Homo sapiens Serine protease inhibitor Kazal-type 5 (SPINK5)

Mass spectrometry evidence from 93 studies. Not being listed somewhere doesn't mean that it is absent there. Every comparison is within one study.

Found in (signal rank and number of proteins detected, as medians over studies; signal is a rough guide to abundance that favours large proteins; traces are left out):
uterine fluid; rank 39 of 2400 (1 study)
skull; rank 64 of 5100 (1 study)
cardiac organoids; rank 84 of 6600 (1 study)
pelvis; rank 78 of 5400 (1 study)
pelvis bone marrow; rank 85 of 5500 (1 study)
organotypic epidermis; rank 200 of 6700 (1 study)
dermal interstitial fluid; rank 86 of 900 (1 study)
vagina (microbial community with Homo sapiens); rank 66 of 520 (1 study)
esophageal epithelium; rank 150 of 2500 (1 study)
esophagus; rank 140 of 2100 (5 studies, 72 to 1300)
sweat; rank 96 of 920 (2 studies, 93 to 99)
vertebra bone marrow; rank 260 of 5400 (1 study)
buccal epithelial cells; rank 100 of 440 (1 study)
skin epidermis; rank 84 of 240 (1 study)
saliva; rank 160 of 740 (13 studies, middle half 140 to 180)
cervix; rank 130 of 460 (1 study)
skin organoid epidermis; rank 520 of 7100 (1 study)
epidermis; rank 250 of 1400 (4 studies, 150 to 370)
stratum corneum; rank 320 of 1800 (2 studies, 21 to 630)
skull bone marrow; rank 520 of 4300 (1 study)
inner foreskin; rank 240 of 580 (1 study)
appendix; rank 490 of 2000 (1 study)
anus; rank 560 of 2600 (1 study)
amniotic fluid; rank 500 of 1700 (2 studies, 290 to 720)
epidermis of skin equivalent; rank 770 of 3700 (1 study)
urine; rank 580 of 2000 (7 studies, 340 to 1100)
outer foreskin; rank 330 of 600 (1 study)
sputum; rank 620 of 1800 (3 studies, 600 to 630)
blood plasma; rank 360 of 580 (4 studies, 260 to 510)
skin; rank 900 of 3400 (7 studies, 94 to 1700)
blood serum; rank 520 of 920 (2 studies, 260 to 780)
Flp-In T-REx 293 cells; rank 1700 of 8300 (1 study)
bronchoalveolar lavage fluid; rank 850 of 2000 (1 study)
gingiva; rank 940 of 1400 (1 study)
gingival crevicular fluid (Homo sapiens with microbial community); rank 1400 of 2500 (1 study)
bronchial epithelial cells; rank 2100 of 5500 (1 study)
tonsil; rank 2000 of 5000 (1 study)
transplanted colon organoids; rank 2500 of 6700 (1 study)
dental plaque (microbial community with Homo sapiens); rank 1600 of 2500 (1 study)
melanoma; rank 2600 of 6100 (2 studies, 1900 to 3200)
small airway; rank 1700 of 2600 (1 study)
heart left ventricle; rank 1700 of 2500 (1 study)
oral squamous cell carcinoma; rank 2500 of 4600 (1 study)
N/TERT-1 keratinocytes; rank 3100 of 6900 (1 study)
exocrine pancreas parenchyma; rank 3200 of 5900 (1 study)
head and neck squamous cell carcinoma tumor; rank 4400 of 9200 (1 study)
granulosa cells; rank 3700 of 5700 (1 study)
bronchial epithelial cells (Homo sapiens with Severe acute respiratory syndrome-related coronavirus); rank 3700 of 5400 (1 study)
colon organoids; rank 5100 of 7500 (1 study)

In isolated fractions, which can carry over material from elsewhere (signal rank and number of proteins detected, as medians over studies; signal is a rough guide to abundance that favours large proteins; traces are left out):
HBEC34-KT cells, culture medium; rank 150 of 5000 (1 study)
salivary pellicle, pellicle; rank 66 of 450 (1 study)
amniotic fluid, depleted of abundant proteins (Homo sapiens with Human cytomegalovirus); rank 99 of 960 (1 study)
keratinocytes, culture medium; rank 360 of 1600 (1 study)
blood plasma, depleted of abundant proteins; rank 490 of 2200 (5 studies, 100 to 710)

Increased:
primary normal human bronchial epithelial cells (NHBE) grown in culture | DZNep vs vehicle, SARS-CoV infected | 3.4-fold (n=6)
human Calu-3 lung adenocarcinoma cells | ancestral SARS-CoV-2 (3 days) vs not infected | 2.1-fold (n=3)
saliva of adults with stage III grade C periodontitis | 1 month after non-surgical periodontal treatment vs before treatment | 2-fold (n=10)
saliva of adults with stage III grade C periodontitis | 6 months after non-surgical periodontal treatment vs before treatment | 2-fold (n=10)
skin tape strips from adults with moderate-to-severe atopic dermatitis, abrocitinib arm | abrocitinib 4 weeks vs before treatment, lesional skin | 2.4-fold (n=11)
urine of adult people | CKD stage 5 vs healthy controls | 9.2-fold (n=6)
urine of adult people | CKD stage 5 vs CKD stage 1 | 34-fold (n=9)

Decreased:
albumin-depleted amniotic fluid from pregnant women | about 31-33 weeks vs about 26 weeks of gestation | 1.8-fold (n=7)
primary normal human bronchial epithelial cells (NHBE) grown in culture | SARS-CoV-2 infection vs mock, both vehicle-treated | 28-fold (n=6)
esophageal biopsies from people | active eosinophilic esophagitis vs controls without active disease | 2-fold (n=15)
esophageal biopsies from humans | Barrett's esophagus vs normal esophagus | 17-fold (n=5)
esophageal epithelial biopsies from adults | eosinophilic esophagitis vs healthy control | 1.9-fold (n=10)
human induced pluripotent stem cells 201B7 vs human dermal fibroblasts HDF1388 in culture | iPSC 201B7 vs parental dermal fibroblasts | quantified only in Fibroblasts (n=3)
human iPSC-derived cardiomyocytes | day 60 vs day 5 of maturation, wild type | 2.5-fold (n=3)
full-thickness skin biopsies from leg wounds of healthy older adults | 2 days after wounding vs 1 day after wounding | 2.9-fold (n=14)
full-thickness skin biopsies from leg wounds of healthy older adults | 7 days after wounding vs 1 day after wounding | 2.7-fold (n=14)